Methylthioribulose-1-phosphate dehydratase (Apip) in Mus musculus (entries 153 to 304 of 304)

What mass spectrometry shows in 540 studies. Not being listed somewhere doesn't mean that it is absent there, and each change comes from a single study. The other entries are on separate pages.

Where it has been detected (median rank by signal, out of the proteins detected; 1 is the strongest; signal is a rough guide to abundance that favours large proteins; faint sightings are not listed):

- bone marrow pro/pre-B cells: rank 2100 of 4200 (1 study)
- pericytes: rank 2400 of 5000 (1 study)
- large intestine: rank 2900 of 7300 (1 study)
- embryonic stem cells: rank 2400 of 5000 (22 studies, middle half 1900 to 2800)
- podocytes: rank 2500 of 5500 (2 studies, 2000 to 3000)
- cortico-hippocampal neurons: rank 2100 of 3800 (1 study)
- neural retina: rank 2700 of 6200 (2 studies, 2200 to 3100)
- cortical thymic epithelial cells: rank 1800 of 2900 (1 study)
- J774A.1 cells: rank 2600 of 5900 (1 study)
- peritoneal mast cells: rank 2400 of 4700 (1 study)
- adipose tissue: rank 2800 of 6500 (1 study)
- AML cells: rank 2600 of 5600 (1 study)
- cortical neurons (Mus musculus with West Nile virus): rank 2400 of 4800 (1 study)
- cortical cultures (Mus musculus with Human alphaherpesvirus 1): rank 2200 of 4100 (1 study)
- colon epithelial cells: rank 3000 of 7300 (2 studies, 2100 to 3900)
- mast cells: rank 2800 of 6600 (1 study)
- blastocyst: rank 2300 of 4400 (3 studies, 1200 to 2400)
- back skin: rank 2100 of 3600 (1 study)
- neural stem cells: rank 2800 of 6500 (2 studies, 2000 to 3700)
- spleen T cells: rank 2000 of 3300 (1 study)
- 3T3-L1 adipocytes: rank 1900 of 3000 (1 study)
- cortical cultures: rank 2300 of 4200 (1 study)
- NCU10K cells: rank 2100 of 3600 (1 study)
- MEF cells: rank 2500 of 5100 (1 study)
- forebrain excitatory neurons: rank 2400 of 4700 (1 study)
- hematopoietic progenitor cells: rank 2900 of 6600 (1 study)
- full-grown oocytes: rank 2200 of 3800 (2 studies, 1800 to 2600)
- hepatocytes: rank 3000 of 6600 (3 studies, 850 to 4600)
- posterior presomitic mesoderm: rank 3100 of 7400 (1 study)
- natural killer cells: rank 2500 of 4600 (2 studies, 1900 to 3100)
- cortical neurons: rank 2700 of 5500 (6 studies, 1900 to 4300)
- embryonic cerebral cortex: rank 2900 of 6200 (2 studies, 2200 to 3700)
- muscle-tendon junction: rank 2200 of 3400 (1 study)
- fibroblasts: rank 3000 of 6400 (2 studies, 2100 to 3800)
- forepaw: rank 2200 of 3500 (1 study)
- RAW264.7 cells: rank 2700 of 5300 (3 studies, 2700 to 2900)
- BMA3.1A7 cells: rank 2800 of 5500 (1 study)
- N9 microglia: rank 3000 of 6300 (1 study)
- lymph node T cells: rank 3100 of 7000 (1 study)
- cecum: rank 2400 of 4200 (1 study)
- nucleus accumbens: rank 2800 of 5400 (1 study)
- glomerular endothelial cells: rank 2400 of 4000 (1 study)
- immortalized macrophages: rank 2700 of 4900 (1 study)
- Pfa1 cells: rank 2500 of 4100 (1 study)
- CD4+ T cells: rank 3300 of 7100 (7 studies, 1800 to 4000)
- cortex: rank 3200 of 6700 (1 study)
- lung neutrophils: rank 2500 of 4000 (2 studies, 2300 to 2600)
- neuroblastoma tumor: rank 3600 of 8200 (2 studies, 2600 to 4600)
- hippocampus: rank 2900 of 5200 (16 studies, middle half 2600 to 3500)
- Y1 cells: rank 2300 of 3400 (1 study)
- paw skin: rank 3400 of 6900 (2 studies, 2700 to 4000)
- Ba/F3 cells: rank 3000 of 5300 (2 studies, 2600 to 3300)
- hepatoma cells: rank 3800 of 8600 (1 study)
- colon: rank 3600 of 7500 (5 studies, 1300 to 5500)
- small intestine: rank 3200 of 6000 (2 studies, 3000 to 3400)
- cerebral cortex: rank 3400 of 6700 (6 studies, 2100 to 3900)
- NIH-3T3 cells: rank 2800 of 4600 (6 studies, 1600 to 4000)
- intestine: rank 3700 of 7800 (2 studies, 3500 to 3900)
- CLU177 cells: rank 2700 of 4100 (1 study)
- retinal progenitor cells: rank 2900 of 4700 (1 study)
- spinal cord stem cell cultures: rank 2900 of 4900 (1 study)
- brain: rank 3300 of 6000 (25 studies, middle half 2500 to 4000)
- cortical astrocytes: rank 3400 of 6500 (1 study)
- Neuro-2a cells: rank 3600 of 7200 (2 studies, 3100 to 4100)
- kidney tubules: rank 3300 of 6100 (2 studies, 3200 to 3500)
- LM3 cells: rank 3300 of 5800 (1 study)
- spinal cord neural stem cells: rank 3200 of 5400 (1 study)
- hypothalamus: rank 3700 of 7100 (3 studies, 3700 to 4700)
- thalamus: rank 4200 of 8800 (1 study)
- pancreatic cancer organoids: rank 3200 of 5100 (1 study)
- spinal cord macrophages: rank 4100 of 8400 (1 study)
- LLC cells: rank 3500 of 5500 (1 study)
- olfactory bulb: rank 3300 of 4800 (2 studies, 1900 to 4600)
- NSC-34 cells: rank 3900 of 6300 (1 study)
- primary neurons: rank 4700 of 9200 (1 study)
- prefrontal cortex: rank 4000 of 6300 (2 studies, 3700 to 4300)
- striatum: rank 4400 of 6500 (3 studies, 1900 to 6000)
- bone marrow inflammatory monocytes: rank 4700 of 6700 (1 study)

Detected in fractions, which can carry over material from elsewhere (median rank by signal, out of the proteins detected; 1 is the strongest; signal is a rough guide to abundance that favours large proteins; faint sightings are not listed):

- MC38 cells, culture medium: rank 190 of 1800 (1 study)
- heart left ventricle, soluble fraction: rank 800 of 5500 (1 study)
- cancer-associated fibroblasts, culture medium: rank 680 of 3400 (1 study)
- brain microvessels, microvascular fragments: rank 1300 of 9100 (1 study)
- gonadal white adipocytes, culture medium: rank 1400 of 6900 (1 study)
- heart, membranes: rank 1200 of 4900 (1 study)
- MH-S cells, extracellular vesicles: rank 1200 of 4300 (1 study)
- liver, cytoplasm: rank 1600 of 6600 (1 study)
- bone marrow, cytoplasm: rank 1800 of 7300 (1 study)
- C2C12 cells, cytoplasm: rank 1700 of 6900 (1 study)

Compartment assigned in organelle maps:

- cytoplasm: liver

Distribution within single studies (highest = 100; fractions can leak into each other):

- left ventricle 100, right ventricle 89, right atrium 48, left atrium 48
- spleen 100, thymus 84, kidney 41, lung 28
- microglia 100, cultured microglia 48, BV-2 cells 46
- liver 100, kidney 72, brain 56
- heart 100, skeletal muscle 50, gonadal adipose tissue 46, subcutaneous white adipose tissue 46, down to brain 13
- fractions of neural stem cells: cytosol 100, whole 62, nucleus 10
- cerebellum 100, tectum 65, septum 63, frontal cortex 59, down to hippocampus 48

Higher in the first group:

- secreted proteins in concentrated culture supernatant of mouse 9091 pancreatic cancer cells | trametinib plus nintedanib (3 days) vs untreated | 2.5-fold (n=3)
- secreted proteins in concentrated culture supernatant of mouse 9091 pancreatic cancer cells | trametinib plus nintedanib (7 days) vs untreated | 3.4-fold (n=3)
- primary CD4+ T cells from mice transduced with a Foxk1 vector vs primary CD4+ T cells from mice transduced with an empty vector | FOXK1 overexpression vs empty vector, both activated with CD3/CD28 for 48 h | 1.7-fold (n=4)
- mouse embryonic stem cell-derived gastruloids | 72 h vs 0 h | 1.5-fold (n=3)
- mouse embryonic stem cell-derived gastruloids | 96 h vs 0 h | 1.5-fold (n=3)
- heart tissue of mice | heterozygous Chchd10 mutant knock-in vs wild type | 1.3-fold (n=4)
- kidney of adult mice | unilateral ureteral obstruction vs sham operation | 2.2-fold (n=5)
- liver of adult C57BL/6 mice | NRF1 knockout vs control | 2.2-fold (n=12)
- matrix vesicles isolated from extracellular matrix of MC3T3-E1 mouse osteoblast cultures | day 21 vs day 7 of osteogenic differentiation | 1.5-fold (n=3)
- SILAC heavy-labelled mouse MIN6 insulinoma cells | lean-mouse adipocyte EVs (ultracentrifugation) vs vehicle | 1.6-fold (n=4)
- SILAC heavy-labelled mouse MIN6 insulinoma cells | obese-mouse adipocyte EVs (ultracentrifugation) vs vehicle | 1.5-fold (n=4)
- primary hepatocytes isolated from liver of adult male C57BL/6NTac mice and 2D-cultured vs liver of adult male C57BL/6NTac mice | 24 h 2D culture of primary hepatocytes vs whole liver | 3.9-fold (n=8)
- retina of dark-reared C57BL/6J mice at about postnatal day 37 | rd10 retinal degeneration vs wild type, both dark-reared | 1.7-fold (n=4)
- back skin of mice | old vs young | 1.4-fold (n=4)

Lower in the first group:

- primary B cells from mouse lymph nodes, activated in culture | LPS + IL-4 stimulation vs naive | 2.4-fold (n=3)
- primary B cells from mouse lymph nodes | activated vs naive | 2.1-fold (n=3)
- CD19+ B cells sorted from lymph nodes of adult C57BL/6 mice | LPS and IL-4 (24 h) vs naive | 1.7-fold (n=3)
- splenic CD23+ B cells from mice, purified and stimulated in vitro | TLR9 ligand added vs none, in wild-type B cells stimulated with anti-IgM and anti-CD40 | 1.8-fold (n=4)
- splenic CD23+ B cells from mice, purified and stimulated in vitro | TLR9 ligand added vs none, in Rock1 knockout B cells stimulated with anti-IgM and anti-CD40 | 1.7-fold (n=4)
- B cells purified from lymph nodes of adult C57BL/6 mice | anti-CD40 (40 h) vs naive | 1.9-fold (n=3)
- B cells purified from lymph nodes of adult C57BL/6 mice | anti-CD40 + IL-4 (40 h) vs naive | 1.7-fold (n=3)
- B cells purified from lymph nodes of adult C57BL/6 mice | anti-IgM (40 h) vs naive | 1.7-fold (n=3)
- B cells purified from lymph nodes of adult C57BL/6 mice | anti-IgM + anti-CD40 (40 h) vs naive | 1.5-fold (n=3); this study has 2 more such comparisons
- membrane fraction of bone marrow cells from INR leukemic mice cultured ex vivo | methyl beta-cyclodextrin (24 h) vs vehicle | 1.6-fold (n=3)
- sorted CD45-intermediate B220-intermediate IgM-negative pro- and pre-B cell precursors from bone marrow of mice | leukemia with homozygous mutant IL7R vs control pro/pre-B cells | 1.5-fold (n=3)
- crude synaptic vesicle fraction from brains of mice | 3 months vs 1 month old, wild type | 1.6-fold (n=3)
- crude synaptic vesicle fraction from brains of mice | 10 months vs 1 month old, wild type | 2.1-fold (n=3)
- interscapular brown adipose tissue of mice | high-fat diet vs normal chow diet | 1.5-fold (n=4)
- brown adipose tissue of mice | 12 weeks high-fat diet vs chow diet, in wild type | 1.5-fold (n=4)
- mouse embryonic fibroblasts and early iPSC colonies during reprogramming with Yamanaka factors | CYLD-deficient vs wild-type, day 3 of reprogramming | 2.1-fold (n=3)
- mouse embryonic fibroblasts and early iPSC colonies during reprogramming with Yamanaka factors | CYLD-deficient vs wild-type, day 4 of reprogramming | 2.2-fold (n=3)
- mouse embryonic stem cells (E14TG2a) differentiated towards epiblast-like cells | 48 h of epiblast-like cell induction vs untreated | 1.6-fold (n=4)
- mouse embryonic stem cells (E14TG2a) differentiated towards epiblast-like cells | 72 h of epiblast-like cell induction vs untreated | 1.9-fold (n=4)
- mouse E14Tg2a embryonic stem cells | epiblast-like stem cells (72 h) vs 2iL ground state | 1.7-fold (n=3)
- mouse E14Tg2a embryonic stem cells | 2iL to serum/LIF for 3 days vs 2iL | 1.9-fold (n=3)
- mouse E14Tg2a embryonic stem cells | 2iL to serum/LIF for 7 days vs 2iL | 1.6-fold (n=3)
- mouse embryonic stem cell-derived gastruloids | 48 h vs 0 h | 1.7-fold (n=3)
- hearts of mice | Rbm20-R636Q homozygous (DCM) vs wild type, both given PBS | 1.4-fold (n=4)
- liver of mice | long-acting glucagon analogue vs vehicle, chow diet | 1.5-fold (n=4)
- mouse embryonic fibroblast (MEF) cells | osmotic stress (sucrose 450 mosm/L, 24 h) vs control medium, both Bpgm knockdown | 2.2-fold (n=5)
- oocyte-like cells (mini-oocytes) induced in culture from mouse embryonic stem cells vs fully grown oocytes collected from ovaries of mice | 4F mini-oocytes (day 21) vs in vivo fully grown oocytes | 7-fold (n=3)
- mouse NIH-3T3 fibroblasts | valinomycin vs vehicle | 1.8-fold (n=3)
- mouse NIH/3T3 fibroblasts | cycloheximide vs control | 1.7-fold (n=4)
- right ventricle of mice | Pkp2 conditional knockout vs control | 1.4-fold (n=5)
- sorted male germ cells from mouse testis | zygotene vs leptotene spermatocytes | 1.6-fold (n=3)

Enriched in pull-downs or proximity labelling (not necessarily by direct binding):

- affinity pull-downs from cultured mouse cells | TBK1 pull-down vs GFP alone | 2.8-fold (n=8)
- anti-DBT immunoprecipitates from heart lysates of mice | DBT antibody IP vs IgG IP, wild-type mice | quantified only in DBT IP WT (n=3)

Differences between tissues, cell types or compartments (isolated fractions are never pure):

- Mus musculus | isolated brain endothelial cells vs full brain tissue | 2.3-fold higher (n=4)
- Mus musculus | cerebellum vs frontal cortex | 1.5-fold higher (n=8)
- Mus musculus | GFP-positive interneurons vs GFP-negative cells, both sham | 3.8-fold lower (n=6)
- heart tissue of mice | left atrium vs left ventricle | 2.1-fold lower (n=3)
- Mus musculus | liver vs brain | 1.8-fold higher (n=2)
- Mus musculus nuclear extract | lung vs liver, ZT7 | 1.7-fold higher (n=3)
- mouse neural stem cells | nucleus vs whole cell input | 6-fold lower (n=4)
- mouse neural stem cells | nucleus vs cytosol | 9.5-fold lower (n=4)
- heart tissue of mice | right atrium vs right ventricle | 1.8-fold lower (n=3)